prrc2a, Proline-rich coiled-coil 2A, Danio rerio

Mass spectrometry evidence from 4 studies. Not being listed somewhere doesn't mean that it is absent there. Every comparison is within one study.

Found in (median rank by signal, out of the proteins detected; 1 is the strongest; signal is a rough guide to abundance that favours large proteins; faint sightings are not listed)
embryo; #1300 of 3800 (1 study)
ventricle; #3100 of 5000 (1 study)
PAC2 cells; #3700 of 6400 (1 study)
atrium; #3500 of 5300 (1 study)
larval trunk; #3700 of 5700 (1 study)